Title: Tissue-type plasminogen activator (Plat), Mus musculus

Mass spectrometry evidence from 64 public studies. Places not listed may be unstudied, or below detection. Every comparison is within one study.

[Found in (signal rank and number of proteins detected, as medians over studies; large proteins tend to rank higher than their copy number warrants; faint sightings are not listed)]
  MII oocytes	rank 420 of 5200 (3 studies, 260 to 510)
  1-cell embryo	rank 300 of 2500 (1 study)
  metaphase II oocytes	rank 380 of 1600 (1 study)
  late 1-cell embryo	rank 830 of 5200 (2 studies, 800 to 860)
  podocytes	rank 990 of 5500 (2 studies, 370 to 1600)
  2-cell embryo	rank 640 of 2200 (1 study)
  late 2-cell embryo	rank 1200 of 5200 (2 studies)
  renal proximal tubule cells	rank 750 of 2000 (1 study)
  oocytes and preimplantation embryos	rank 1000 of 2600 (1 study)
  kidney glomerulus	rank 1900 of 8800 (1 study)
  4-cell embryo	rank 1400 of 3600 (2 studies, 1400 to 1500)
  reprogrammed hepatocytes	rank 1500 of 3800 (1 study)
  saliva	rank 1300 of 2700 (1 study)
  glomeruli	rank 2500 of 9700 (1 study)
  glomerulus	rank 2000 of 6200 (4 studies, 1300 to 2200)
  urine	rank 1300 of 2000 (1 study)
  glomerular endothelial cells	rank 1900 of 4000 (1 study)
  lung fibroblasts	rank 2800 of 7100 (1 study)
  neural stem cells	rank 2200 of 4000 (1 study)
  brain endothelial cells	rank 2300 of 4300 (3 studies, 1700 to 2900)
  cortical neurons	rank 3300 of 6900 (3 studies, 3000 to 3600)
  hypothalamus	rank 3500 of 7100 (2 studies, 2400 to 4600)
  GT1-7 cells	rank 2800 of 4200 (1 study)
  thoracic aorta	rank 4100 of 7900 (1 study)
  pancreatic cancer organoids	rank 3400 of 5100 (1 study)
  NIH-3T3 cells	rank 3900 of 6800 (1 study)
  skin fibroblasts	rank 3500 of 5400 (1 study)
  embryonic fibroblasts	rank 4500 of 8200 (3 studies, 3500 to 4700)
  hippocampal neurons	rank 4400 of 7300 (2 studies, 4000 to 4800)
  lung	rank 4300 of 6600 (7 studies, 2100 to 6300)
  primary neurons	rank 5300 of 9200 (1 study)
  fibroblasts	rank 5000 of 7900 (1 study)
  Hepa 1-6 cells	rank 5000 of 7800 (1 study)
  spinal cord stem cell cultures	rank 5100 of 7700 (1 study)
  striatum	rank 5800 of 8800 (1 study)
  brain	rank 6200 of 9900 (1 study)
  hepatoma cells	rank 5800 of 8600 (1 study)
  hippocampus	rank 5900 of 8400 (1 study)

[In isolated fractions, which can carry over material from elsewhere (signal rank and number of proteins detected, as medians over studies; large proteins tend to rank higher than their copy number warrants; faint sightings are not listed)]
  pancreatic ductal adenocarcinoma cells, integrin adhesion complexes	rank 76 of 420 (1 study)
  pancreatic cancer cells, culture medium	rank 260 of 2800 (1 study)
  reprogrammed hepatocytes, culture medium	rank 260 of 1700 (1 study)
  Melan-a cells, culture medium	rank 210 of 850 (1 study)
  8661 pancreatic cancer cells, culture medium	rank 640 of 2600 (1 study)
  early differentiated embryonic stem cells, chromatin	rank 1000 of 4200 (1 study)
  brain microvessels, microvascular fragments	rank 2000 of 9100 (1 study)

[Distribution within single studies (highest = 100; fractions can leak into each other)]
  metaphase II oocytes 100, 1-cell embryo 8
  MII oocytes 100, late 1-cell embryo 45, late 2-cell embryo 28
  MII oocytes 100, late 1-cell embryo 52, late 2-cell embryo 41, 4-cell embryo 27, down to blastocyst 10
  fractions of 4T1 cells: large extracellular vesicles 100, 2800 g pellet 87, small extracellular vesicles 70, motile vesicles 46, down to blebbisomes 13

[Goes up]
  CYLD-deficient vs wild-type, day 3 of reprogramming [mouse embryonic fibroblasts and early iPSC colonies during reprogramming with Yamanaka factors]: 2.4-fold (n=3)
  LB100 vs control shRNA without drug, both after 3 h telomere uncapping at 37 °C [TRF2ts Trf2-/-;p53-/- mouse embryonic fibroblasts]: 1.5-fold (n=3)
  Dmxl1 and Dmxl2 double knockout vs control sgRNA [conditioned Opti-MEM medium (secretome) of doxycycline-induced Cas9 mouse embryonic fibroblasts]: 12-fold (n=5)
  6-AN/Cys@ZIF-8 (24 h) vs untreated [mouse Hepa1-6 hepatoma cells]: 2.9-fold (n=4)
  ischemia-reperfusion injury vs sham, both on control diet [kidney of male mice]: 3.2-fold (n=3)
  osmotic stress (sucrose 450 mosm/L, 24 h) vs control medium, both mock transfected [mouse embryonic fibroblast (MEF) cells]: 7.8-fold (n=5)
  osmotic stress (sucrose 450 mosm/L, 24 h) vs control medium, both Bpgm knockdown [mouse embryonic fibroblast (MEF) cells]: 8.3-fold (n=5)

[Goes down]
  1-cell embryo vs MII oocyte [mouse oocytes and pre-implantation embryos, zona pellucida removed]: 12-fold (n=2)
  oxaliplatin (50 uM, 48 h) vs vehicle [cultured dorsal root ganglion explants of adult wild-type mice]: 3.7-fold (n=4)
  oxaliplatin (25 uM, 48 h) vs vehicle [cultured dorsal root ganglion explants of adult wild-type mice]: 3.3-fold (n=4)
  day 3 vs day 0 of reprogramming, wild-type [mouse embryonic fibroblasts and early iPSC colonies during reprogramming with Yamanaka factors]: 2.3-fold (n=3)
  untreated culture for 12 h vs 0 h [cultured early preimplantation embryos of mice]: 3-fold (n=2)
  200 nM halofuginone (5 h) vs untreated, in eIF2α A/A cells [mouse embryonic fibroblasts with non-phosphorylatable eIF2α (S51A, A/A)]: 1.5-fold (n=2)
  ethanol vs untreated, in wild-type cells [mouse kidney medullary (KM) cells]: quantified only in WT untreated (n=3)
  ethanol vs untreated, in Bbs4 knockout cells [mouse kidney medullary (KM) cells]: quantified only in Bbs4 KO untreated (n=3)
  late 1-cell embryos vs MII oocytes [late 1-cell embryos of B6D2F1 mice vs metaphase II oocytes of B6D2F1 mice]: 2.2-fold (n=2)
  late 1-cell embryo vs MII oocyte [mouse oocytes and preimplantation embryos]: 1.7-fold (n=3)
  BB94 vs DMSO [conditioned medium of cultured pancreatic cancer cells derived from KPCP mouse tumors]: 1.9-fold (n=3)

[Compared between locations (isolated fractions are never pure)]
  MoVes vs large EVs [extracellular vesicles from mouse 4T1 breast cancer cells]: 2.5-fold lower (n=3)
  brain capillary fraction vs whole brain lysate [Mus musculus]: quantified only in brain capillaries (n=4)
  mesangial cells vs endothelial cells [Mus musculus]: quantified only in endothelial (n=5)